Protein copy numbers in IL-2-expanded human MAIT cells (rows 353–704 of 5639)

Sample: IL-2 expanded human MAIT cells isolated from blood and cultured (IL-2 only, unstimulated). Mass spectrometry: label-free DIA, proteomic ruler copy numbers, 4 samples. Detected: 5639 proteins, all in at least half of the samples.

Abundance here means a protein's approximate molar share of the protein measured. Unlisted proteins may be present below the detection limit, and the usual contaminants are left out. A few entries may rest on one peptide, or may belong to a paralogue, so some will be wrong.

C1QBP (Complement component 1 Q subcomponent-binding protein, mitochondrial): 0.032%; SSR4 (Translocon-associated protein subunit delta): 0.032%; PSMA6 (Proteasome subunit alpha type-6): 0.032%; DARS1 (Aspartate--tRNA ligase, cytoplasmic): 0.032%; TCP1 (T-complex protein 1 subunit alpha): 0.032%; PABPC1 (Polyadenylate-binding protein 1): 0.032%; ACTN1 (Alpha-actinin-1): 0.032%; RPL37A (Large ribosomal subunit protein eL43): 0.032%; DEK (Protein DEK): 0.032%; SRI (Sorcin): 0.032%; CTSC (Dipeptidyl peptidase 1): 0.032%; DECR1 (2,4-dienoyl-CoA reductase [(3E)-enoyl-CoA-producing], mitochondrial): 0.032%; SNRPF (Small nuclear ribonucleoprotein F): 0.031%; UBA1 (Ubiquitin-like modifier-activating enzyme 1): 0.031%; SUMO2 (Small ubiquitin-related modifier 2): 0.031%; ARF6 (ADP-ribosylation factor 6): 0.03%; PSMA5 (Proteasome subunit alpha type-5): 0.03%; FAU (Ubiquitin-like FUBI-ribosomal protein eS30 fusion protein): 0.03%; SNRPB (Small nuclear ribonucleoprotein-associated proteins B and B'): 0.03%; HNRNPH3 (Heterogeneous nuclear ribonucleoprotein H3): 0.03%; SERPINB9 (Serpin B9): 0.029%; CCT5 (T-complex protein 1 subunit epsilon): 0.029%; PEBP1 (Phosphatidylethanolamine-binding protein 1): 0.029%; RPL19 (Large ribosomal subunit protein eL19): 0.029%; PSMB2 (Proteasome subunit beta type-2): 0.029%.
CCT6A (T-complex protein 1 subunit zeta): 0.029%; ELAVL1 (ELAV-like protein 1): 0.029%; BAX (Apoptosis regulator BAX): 0.029%; RBBP4 (Histone-binding protein RBBP4): 0.028%; EHD1 (EH domain-containing protein 1): 0.028%; ATP5PD (ATP synthase peripheral stalk subunit d, mitochondrial): 0.028%; APMAP (Adipocyte plasma membrane-associated protein): 0.028%; MATR3 (Matrin-3): 0.028%; SEPTIN9 (Septin-9): 0.028%; CAPZA2 (F-actin-capping protein subunit alpha-2): 0.028%; RHOG (Rho-related GTP-binding protein RhoG): 0.028%; RAB27A (Ras-related protein Rab-27A): 0.028%; SSBP1 (Single-stranded DNA-binding protein, mitochondrial): 0.028%; ATP5F1C (ATP synthase F(1) complex subunit gamma, mitochondrial): 0.027%; UQCRC1 (Cytochrome b-c1 complex subunit 1, mitochondrial): 0.027%; RPS24 (Small ribosomal subunit protein eS24): 0.027%; HNRNPUL2 (Heterogeneous nuclear ribonucleoprotein U-like protein 2): 0.027%; ATP5F1E (ATP synthase F(1) complex subunit epsilon, mitochondrial): 0.027%; RANBP1 (Ran-specific GTPase-activating protein): 0.027%; HADHA (Trifunctional enzyme subunit alpha, mitochondrial): 0.027%; DDX3X (ATP-dependent RNA helicase DDX3X): 0.027%; HADHB (Trifunctional enzyme subunit beta, mitochondrial): 0.027%; SEPTIN1 (Septin-1): 0.027%; FBL (rRNA 2'-O-methyltransferase fibrillarin): 0.026%; FUBP1 (Far upstream element-binding protein 1): 0.026%.
PSMA2 (Proteasome subunit alpha type-2): 0.026%; MAPRE1 (Microtubule-associated protein RP/EB family member 1): 0.026%; HP1BP3 (Heterochromatin protein 1-binding protein 3): 0.026%; SRSF2 (Serine/arginine-rich splicing factor 2): 0.026%; SLC25A11 (Mitochondrial 2-oxoglutarate/malate carrier protein): 0.026%; ARPC5L (Actin-related protein 2/3 complex subunit 5-like protein): 0.026%; COX6B1 (Cytochrome c oxidase subunit 6B1): 0.026%; ALYREF (THO complex subunit 4): 0.026%; TOMM22 (Mitochondrial import receptor subunit TOM22 homolog): 0.026%; GYG1 (Glycogenin-1): 0.026%; SH2D1A (SH2 domain-containing protein 1A): 0.025%; UQCRC2 (Cytochrome b-c1 complex subunit 2, mitochondrial): 0.025%; LMAN2 (Vesicular integral-membrane protein VIP36): 0.025%; ABRACL (Costars family protein ABRACL): 0.025%; SNRPGP15/SNRPG (Putative small nuclear ribonucleoprotein G-like protein 15): 0.025%; ANP32B (Acidic leucine-rich nuclear phosphoprotein 32 family member B): 0.025%; PTPN6 (Tyrosine-protein phosphatase non-receptor type 6): 0.025%; RAB1B (Ras-related protein Rab-1B): 0.025%; SEPTIN7 (Septin-7): 0.025%; CSK (Tyrosine-protein kinase CSK): 0.025%; MT-CO2 (Cytochrome c oxidase subunit 2): 0.025%; DDX5 (Probable ATP-dependent RNA helicase DDX5): 0.025%; DBNL (Drebrin-like protein): 0.025%; TMED10 (Transmembrane emp24 domain-containing protein 10): 0.025%; MTHFD1 (C-1-tetrahydrofolate synthase, cytoplasmic): 0.025%.
ATP5PB (ATP synthase peripheral stalk subunit b, mitochondrial): 0.025%; PPA1 (Inorganic pyrophosphatase): 0.025%; SUN2 (SUN domain-containing protein 2): 0.025%; RPS29 (Small ribosomal subunit protein uS14): 0.024%; DPP4 (Dipeptidyl peptidase 4): 0.024%; UQCRB (Cytochrome b-c1 complex subunit 7): 0.024%; SRSF6 (Serine/arginine-rich splicing factor 6): 0.024%; MAGOHB (Protein mago nashi homolog 2): 0.024%; ZAP70 (Tyrosine-protein kinase ZAP-70): 0.024%; ETHE1 (Persulfide dioxygenase ETHE1, mitochondrial): 0.024%; SYNCRIP (Heterogeneous nuclear ribonucleoprotein Q): 0.024%; FLNA (Filamin-A): 0.024%; PRKCSH (Glucosidase 2 subunit beta): 0.024%; RPN2 (Dolichyl-diphosphooligosaccharide--protein glycosyltransferase subunit 2): 0.024%; ILF3 (Interleukin enhancer-binding factor 3): 0.024%; PARP1 (Poly [ADP-ribose] polymerase 1): 0.024%; CAPNS1 (Calpain small subunit 1): 0.024%; RPA1 (Replication protein A 70 kDa DNA-binding subunit): 0.024%; CNBP (CCHC-type zinc finger nucleic acid binding protein): 0.023%; PSMB9 (Proteasome subunit beta type-9): 0.023%; EIF2S1 (Eukaryotic translation initiation factor 2 subunit 1): 0.023%; KPNB1 (Importin subunit beta-1): 0.023%; HMGA1 (High mobility group protein HMG-I/HMG-Y): 0.023%; RCC2 (Protein RCC2): 0.023%; RPL32 (Large ribosomal subunit protein eL32): 0.023%.
WARS1 (Tryptophan--tRNA ligase, cytoplasmic): 0.023%; HNRNPAB (Heterogeneous nuclear ribonucleoprotein A/B): 0.023%; PSMB3 (Proteasome subunit beta type-3): 0.023%; RAB8A (Ras-related protein Rab-8A): 0.023%; ACADVL (Very long-chain specific acyl-CoA dehydrogenase, mitochondrial): 0.023%; CYB5R3 (NADH-cytochrome b5 reductase 3): 0.023%; LCK (Tyrosine-protein kinase Lck): 0.023%; EIF6 (Eukaryotic translation initiation factor 6): 0.023%; ETFB (Electron transfer flavoprotein subunit beta): 0.023%; SDHA (Succinate dehydrogenase [ubiquinone] flavoprotein subunit, mitochondrial): 0.023%; PSMC6 (26S proteasome regulatory subunit 10B): 0.023%; TRIM28 (Transcription intermediary factor 1-beta): 0.023%; FKBP11 (Peptidyl-prolyl cis-trans isomerase FKBP11): 0.023%; CCL5 (C-C motif chemokine 5): 0.022%; GMFB (Glia maturation factor beta): 0.022%; CACYBP (Calcyclin-binding protein): 0.022%; ETFA (Electron transfer flavoprotein subunit alpha, mitochondrial): 0.022%; NUDT21 (Cleavage and polyadenylation specificity factor subunit 5): 0.022%; HMGB3 (High mobility group protein B3): 0.022%; PSMA3 (Proteasome subunit alpha type-3): 0.022%; STAT1 (Signal transducer and activator of transcription 1-alpha/beta): 0.022%; MCM3 (DNA replication licensing factor MCM3): 0.022%; HLA-C (HLA class I histocompatibility antigen, C alpha chain): 0.022%; PSMC2 (26S proteasome regulatory subunit 7): 0.022%; LBR (Delta(14)-sterol reductase LBR): 0.022%.
SEC22B (Vesicle-trafficking protein SEC22b): 0.022%; CYB5B (Cytochrome b5 type B): 0.022%; CBFB (Core-binding factor subunit beta): 0.022%; SEC61B (Protein transport protein Sec61 subunit beta): 0.021%; SND1 (Staphylococcal nuclease domain-containing protein 1): 0.021%; PRF1 (Perforin-1): 0.021%; CD74 (HLA class II histocompatibility antigen gamma chain): 0.021%; NAP1L1 (Nucleosome assembly protein 1-like 1): 0.021%; ATP1B3 (Sodium/potassium-transporting ATPase subunit beta-3): 0.021%; PRPF19 (Pre-mRNA-processing factor 19): 0.021%; U2AF2 (Splicing factor U2AF 65 kDa subunit): 0.021%; ACP1 (Low molecular weight phosphotyrosine protein phosphatase): 0.021%; HLA-DRB1 (HLA class II histocompatibility antigen, DRB1 beta chain): 0.021%; ATIC (Bifunctional purine biosynthesis protein ATIC): 0.021%; RAB14 (Ras-related protein Rab-14): 0.021%; PGD (6-phosphogluconate dehydrogenase, decarboxylating): 0.021%; KCNAB2 (Voltage-gated potassium channel subunit beta-2): 0.021%; DLD (Dihydrolipoyl dehydrogenase, mitochondrial): 0.021%; RECQL (ATP-dependent DNA helicase Q1): 0.02%; PSMD13 (26S proteasome non-ATPase regulatory subunit 13): 0.02%; PPP2CA (Serine/threonine-protein phosphatase 2A catalytic subunit alpha isoform): 0.02%; MCM7 (DNA replication licensing factor MCM7): 0.02%; FH (Fumarate hydratase, mitochondrial): 0.02%; S100A10 (Protein S100-A10): 0.02%; UBE2D2 (Ubiquitin-conjugating enzyme E2 D2): 0.02%.
LAP3 (Cytosol aminopeptidase): 0.02%; SARNP (SAP domain-containing ribonucleoprotein): 0.02%; ATP1A1 (Sodium/potassium-transporting ATPase subunit alpha-1): 0.02%; ITGAL (Integrin alpha-L): 0.02%; DDT (D-dopachrome decarboxylase): 0.02%; FUS (RNA-binding protein FUS): 0.02%; ARL8B (ADP-ribosylation factor-like protein 8B): 0.02%; DHX15 (ATP-dependent RNA helicase DHX15): 0.02%; OXCT1 (Succinyl-CoA:3-ketoacid coenzyme A transferase 1, mitochondrial): 0.02%; LSM6 (U6 snRNA-associated Sm-like protein LSm6): 0.02%; SERBP1 (SERPINE1 mRNA-binding protein 1): 0.02%; PSMC3 (26S proteasome regulatory subunit 6A): 0.02%; FAM162A (Protein FAM162A): 0.02%; PSMB4 (Proteasome subunit beta type-4): 0.02%; MVP (Major vault protein): 0.02%; RPL36AL (Ribosomal protein eL42-like): 0.02%; ACO2 (Aconitate hydratase, mitochondrial): 0.02%; PFKP (ATP-dependent 6-phosphofructokinase, platelet type): 0.02%; SERPINB1 (Leukocyte elastase inhibitor): 0.019%; PRPS1 (Ribose-phosphate pyrophosphokinase 1): 0.019%; AK4 (Adenylate kinase 4, mitochondrial): 0.019%; IL4I1 (L-amino-acid oxidase): 0.019%; PSMB8 (Proteasome subunit beta type-8): 0.019%; RPA3 (Replication protein A 14 kDa subunit): 0.019%; DDOST (Dolichyl-diphosphooligosaccharide--protein glycosyltransferase 48 kDa subunit): 0.019%.
KHSRP (Far upstream element-binding protein 2): 0.019%; PSMD3 (26S proteasome non-ATPase regulatory subunit 3): 0.019%; GBP5 (Guanylate-binding protein 5): 0.019%; YWHAE (14-3-3 protein epsilon): 0.019%; PAICS (Bifunctional phosphoribosylaminoimidazole carboxylase/phosphoribosylaminoimidazole succinocarboxamide synthetase): 0.019%; VASP (Vasodilator-stimulated phosphoprotein): 0.019%; MCM5 (DNA replication licensing factor MCM5): 0.019%; GIMAP4 (GTPase IMAP family member 4): 0.019%; SNRPA1 (U2 small nuclear ribonucleoprotein A'): 0.019%; TWF2 (Twinfilin-2): 0.019%; EZR (Ezrin): 0.019%; LCP2 (Lymphocyte cytosolic protein 2): 0.019%; RUVBL2 (RuvB-like 2): 0.018%; PSMD11 (26S proteasome non-ATPase regulatory subunit 11): 0.018%; APEX1 (DNA repair nuclease/redox regulator APEX1): 0.018%; TRA2B (Transformer-2 protein homolog beta): 0.018%; EEF1B2 (Elongation factor 1-beta): 0.018%; RAB8B (Ras-related protein Rab-8B): 0.018%; ELOB (Elongin-B): 0.018%; SLC3A2 (Amino acid transporter heavy chain SLC3A2): 0.018%; LGALS3 (Galectin-3): 0.018%; DLST (Dihydrolipoyllysine-residue succinyltransferase component of 2-oxoglutarate dehydrogenase complex, mitochondrial): 0.018%; RAB10 (Ras-related protein Rab-10): 0.018%; ATP5F1D (ATP synthase F(1) complex subunit delta, mitochondrial): 0.018%; ADH5 (Alcohol dehydrogenase class-3): 0.018%.
RPLP2 (Large ribosomal subunit protein P2): 0.018%; HADH (Hydroxyacyl-coenzyme A dehydrogenase, mitochondrial): 0.018%; PDHA1 (Pyruvate dehydrogenase E1 component subunit alpha, somatic form, mitochondrial): 0.018%; APOBEC3G (DNA dC->dU-editing enzyme APOBEC-3G): 0.018%; PDCD4 (Programmed cell death protein 4): 0.018%; SEPTIN2 (Septin-2): 0.018%; TES (Testin): 0.018%; TAP1 (Antigen peptide transporter 1): 0.018%; PPP2R1A (Serine/threonine-protein phosphatase 2A 65 kDa regulatory subunit A alpha isoform): 0.018%; RNH1 (Ribonuclease inhibitor): 0.017%; SLC25A20 (Mitochondrial carnitine/acylcarnitine carrier protein): 0.017%; GALM (Galactose mutarotase): 0.017%; CARHSP1 (Calcium-regulated heat-stable protein 1): 0.017%; PHF5A (PHD finger-like domain-containing protein 5A): 0.017%; PSMC5 (26S proteasome regulatory subunit 8): 0.017%; DPYSL2 (Dihydropyrimidinase-related protein 2): 0.017%; EIF2S3 (Eukaryotic translation initiation factor 2 subunit 3): 0.017%; LMNB2 (Lamin-B2): 0.017%; IDH3A (Isocitrate dehydrogenase [NAD] subunit alpha, mitochondrial): 0.017%; HNRNPA0 (Heterogeneous nuclear ribonucleoprotein A0): 0.017%; RPL29 (Large ribosomal subunit protein eL29): 0.017%; ECHS1 (Enoyl-CoA hydratase, mitochondrial): 0.017%; PAK2 (Serine/threonine-protein kinase PAK 2): 0.017%; MAP2K1 (Dual specificity mitogen-activated protein kinase kinase 1): 0.017%; HPRT1 (Hypoxanthine-guanine phosphoribosyltransferase): 0.017%.
LIMD2 (LIM domain-containing protein 2): 0.017%; TAP2 (Antigen peptide transporter 2): 0.017%; TMEM109 (Voltage-gated monoatomic cation channel TMEM109): 0.017%; FMNL1 (Formin-like protein 1): 0.017%; EIF3I (Eukaryotic translation initiation factor 3 subunit I): 0.017%; IMPDH2 (Inosine-5'-monophosphate dehydrogenase 2): 0.017%; KHDRBS1 (KH domain-containing, RNA-binding, signal transduction-associated protein 1): 0.017%; CBR1 (Carbonyl reductase [NADPH] 1): 0.017%; PCMT1 (Protein-L-isoaspartate(D-aspartate) O-methyltransferase): 0.017%; TMX1 (Thioredoxin-related transmembrane protein 1): 0.017%; HMGN1 (Non-histone chromosomal protein HMG-14): 0.017%; PFKL (ATP-dependent 6-phosphofructokinase, liver type): 0.017%; SEC11A (Signal peptidase complex catalytic subunit SEC11A): 0.017%; AIP (AH receptor-interacting protein): 0.016%; SOD2 (Superoxide dismutase [Mn], mitochondrial): 0.016%; ATP5ME (ATP synthase F(0) complex subunit e, mitochondrial): 0.016%; RUVBL1 (RuvB-like 1): 0.016%; MRPL24 (Large ribosomal subunit protein uL24m): 0.016%; PSMB10 (Proteasome subunit beta type-10): 0.016%; CPOX (Oxygen-dependent coproporphyrinogen-III oxidase, mitochondrial): 0.016%; SPCS3 (Signal peptidase complex subunit 3): 0.016%; RASAL3 (RAS protein activator like-3): 0.016%; HDGF (Hepatoma-derived growth factor): 0.016%; RBM14 (RNA-binding protein 14): 0.016%; UQCRFS1 (Cytochrome b-c1 complex subunit Rieske, mitochondrial): 0.016%.
COPA (Coatomer subunit alpha): 0.016%; RBM8A (RNA-binding protein 8A): 0.016%; SSB (Lupus La protein): 0.016%; DHRS7 (Dehydrogenase/reductase SDR family member 7): 0.016%; BZW1 (eIF5-mimic protein 2): 0.016%; DCPS (m7GpppX diphosphatase): 0.016%; YWHAG (14-3-3 protein gamma): 0.016%; LSM2 (U6 snRNA-associated Sm-like protein LSm2): 0.016%; DUT (Deoxyuridine 5'-triphosphate nucleotidohydrolase, mitochondrial): 0.016%; TARS1 (Threonine--tRNA ligase 1, cytoplasmic): 0.016%; ANXA11 (Annexin A11): 0.016%; GARS1 (Glycine--tRNA ligase): 0.016%; CD2 (T-cell surface antigen CD2): 0.016%; H2BC26 (Histone H2B type 3-B): 0.016%; MTCH2 (Mitochondrial carrier homolog 2): 0.016%; STOML2 (Stomatin-like protein 2, mitochondrial): 0.016%; CST7 (Cystatin-F): 0.015%; ARF4 (ADP-ribosylation factor 4): 0.015%; NAP1L4 (Nucleosome assembly protein 1-like 4): 0.015%; ME2 (NAD-dependent malic enzyme, mitochondrial): 0.015%; S100A11 (Protein S100-A11): 0.015%; NOP56 (Nucleolar protein 56): 0.015%; CASP1 (Caspase-1): 0.015%; CDC37 (Hsp90 co-chaperone Cdc37): 0.015%; PDHB (Pyruvate dehydrogenase E1 component subunit beta, mitochondrial): 0.015%.
HDAC1 (Histone deacetylase 1): 0.015%; APOBEC3C (DNA dC->dU-editing enzyme APOBEC-3C): 0.015%; CD8A (T-cell surface glycoprotein CD8 alpha chain): 0.015%; BOLA2 (BolA-like protein 2): 0.015%; CD3E (T-cell surface glycoprotein CD3 epsilon chain): 0.015%; PSMD6 (26S proteasome non-ATPase regulatory subunit 6): 0.015%; SUCLG1 (Succinate--CoA ligase [ADP/GDP-forming] subunit alpha, mitochondrial): 0.015%; LPXN (Leupaxin): 0.015%; FKBP2 (Peptidyl-prolyl cis-trans isomerase FKBP2): 0.015%; ARHGEF1 (Rho guanine nucleotide exchange factor 1): 0.015%; PRMT1 (Protein arginine N-methyltransferase 1): 0.015%; CTSH (Pro-cathepsin H): 0.015%; RAB18 (Ras-related protein Rab-18): 0.015%; EIF3E (Eukaryotic translation initiation factor 3 subunit E): 0.015%; CNDP2 (Cytosolic non-specific dipeptidase): 0.015%; CYC1 (Cytochrome c1, heme protein, mitochondrial): 0.015%; PRKAR1A (cAMP-dependent protein kinase type I-alpha regulatory subunit): 0.015%; EFTUD2 (116 kDa U5 small nuclear ribonucleoprotein component): 0.015%; NOP58 (Nucleolar protein 58): 0.015%; AKR1B1 (Aldo-keto reductase family 1 member B1): 0.015%; MCM2 (DNA replication licensing factor MCM2): 0.015%; PSMD2 (26S proteasome non-ATPase regulatory subunit 2): 0.015%; GRAP2 (GRB2-related adapter protein 2): 0.015%; YBX1 (Y-box-binding protein 1): 0.015%; AHCY (Adenosylhomocysteinase): 0.015%.
MCM4 (DNA replication licensing factor MCM4): 0.015%; SUCLG2 (Succinate--CoA ligase [GDP-forming] subunit beta, mitochondrial): 0.014%; NAMPT (Nicotinamide phosphoribosyltransferase): 0.014%; MCM6 (DNA replication licensing factor MCM6): 0.014%; SF3B3 (Splicing factor 3B subunit 3): 0.014%; ATP2A2 (Sarcoplasmic/endoplasmic reticulum calcium ATPase 2): 0.014%; AK3 (GTP:AMP phosphotransferase AK3, mitochondrial): 0.014%; CBX5 (Chromobox protein homolog 5): 0.014%; NDUFS1 (NADH-ubiquinone oxidoreductase 75 kDa subunit, mitochondrial): 0.014%; RAB5B (Ras-related protein Rab-5B): 0.014%; H2AX (Histone H2AX): 0.014%; SNRPA (U1 small nuclear ribonucleoprotein A): 0.014%; PRKDC (DNA-dependent protein kinase catalytic subunit): 0.014%; PTPN1 (Tyrosine-protein phosphatase non-receptor type 1): 0.014%; ATP5IF1 (ATPase inhibitor, mitochondrial): 0.014%; TECR (Very-long-chain enoyl-CoA reductase): 0.014%; ESD (S-formylglutathione hydrolase): 0.014%; BCAP31 (B-cell receptor-associated protein 31): 0.014%; HMGN4 (High mobility group nucleosome-binding domain-containing protein 4): 0.014%; PTBP3 (Polypyrimidine tract-binding protein 3): 0.014%; GIMAP5 (GTPase IMAP family member 5): 0.014%; MYDGF (Myeloid-derived growth factor): 0.014%; VPS29 (Vacuolar protein sorting-associated protein 29): 0.014%; BUB3 (Mitotic checkpoint protein BUB3): 0.014%; RAB5C (Ras-related protein Rab-5C): 0.014%.
UFM1 (Ubiquitin-fold modifier 1): 0.014%; COPB2 (Coatomer subunit beta'): 0.014%; CORO7 (Coronin-7): 0.014%; SAE1 (SUMO-activating enzyme subunit 1): 0.014%; EIF3L (Eukaryotic translation initiation factor 3 subunit L): 0.014%; CISD2 (CDGSH iron-sulfur domain-containing protein 2): 0.014%; COMT (Catechol O-methyltransferase): 0.014%; SLIRP (SRA stem-loop-interacting RNA-binding protein, mitochondrial): 0.013%; TOR1AIP1 (Torsin-1A-interacting protein 1): 0.013%; AKR1A1 (Aldo-keto reductase family 1 member A1): 0.013%; STK4 (Serine/threonine-protein kinase 4): 0.013%; CELF2 (CUGBP Elav-like family member 2): 0.013%; ANXA7 (Annexin A7): 0.013%; HYOU1 (Hypoxia up-regulated protein 1): 0.013%; LRPPRC (Leucine-rich PPR motif-containing protein, mitochondrial): 0.013%; ATP5MJ (ATP synthase F(0) complex subunit j, mitochondrial): 0.013%; SARS1 (Serine--tRNA ligase, cytoplasmic): 0.013%; TUBA1C (Tubulin alpha-1C chain): 0.013%; DAZAP1 (DAZ-associated protein 1): 0.013%; DNM2 (Dynamin-2): 0.013%; ERAP1 (Endoplasmic reticulum aminopeptidase 1): 0.013%; ZYX (Zyxin): 0.013%; KGD4 (Alpha-ketoglutarate dehydrogenase component 4): 0.013%; SAR1B (Small COPII coat GTPase SAR1B): 0.013%; SCP2 (Sterol carrier protein 2): 0.013%.
MTA2 (Metastasis-associated protein MTA2): 0.013%; CAPN2 (Calpain-2 catalytic subunit): 0.013%.